== Gal3st2 – Galactose-3-O-sulfotransferase 2, Mus musculus ==

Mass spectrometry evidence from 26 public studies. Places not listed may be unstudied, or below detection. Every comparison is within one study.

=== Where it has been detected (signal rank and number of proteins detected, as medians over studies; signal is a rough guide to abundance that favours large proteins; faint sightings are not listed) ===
tear fluid | #190 of 1300 (2 studies, 160 to 230)
lacrimal gland | #450 of 1500 (1 study)
small intestine epithelium | #1200 of 4900 (1 study)
gonadal white adipocytes | #1600 of 7600 (1 study)
colon epithelium (Mus musculus with Citrobacter rodentium) | #2100 of 6300 (1 study)
colon epithelial cells | #2000 of 5800 (4 studies, 2000 to 3500)
distal colon | #2200 of 6000 (1 study)
cecum | #1900 of 4200 (1 study)
intestinal epithelial cells | #2700 of 7300 (1 study)
jejunum | #3400 of 7600 (2 studies, 3200 to 3600)
colon | #2700 of 4800 (3 studies, 2300 to 5400)
intestinal crypts | #2500 of 4100 (1 study)
ileum | #3200 of 6100 (1 study)
small intestine | #3600 of 6900 (1 study)
intestine | #4600 of 7600 (3 studies, 3000 to 5000)

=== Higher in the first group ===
EpCAM+ colonic epithelial cells sorted from distal colon of C57BL/6 mice | C. rodentium-attached vs non-attached cells, wild-type infection at 6 dpi | 1.9x (n=3)
EpCAM+ colonic epithelial cells sorted from distal colon of C57BL/6 mice | C. rodentium-attached vs non-attached cells, CRM12 infection at 6 dpi | 1.9x (n=3)
intestinal crypts from 100-day-old Apc+/Min mice | Stard7 intestinal epithelial knockout vs Stard7 floxed control, in Apc+/Min mice | 1.6x (n=5)
mini-gut organoids grown from mouse Lgr5+ intestinal stem cells in Matrigel | differentiated enterocyte-like state (Wnt inhibition with IWP-2) vs crypt-like state (Wnt stimulation with CHIR99021) | quantified only in differentiated (n=3)
mini-gut organoids grown in Matrigel from mouse Lgr5+ intestinal stem cells | differentiated (Wnt inhibition, IWP-2) vs crypt-like (Wnt stimulation, CHIR99021) | quantified only in Differentiated (n=3)
proximal colon of mice | treated vs untreated | 2.4x (n=8)

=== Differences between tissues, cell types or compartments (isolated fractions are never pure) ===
Mus musculus | villi vs crypts, both pair-fed | 2.8x higher (n=7)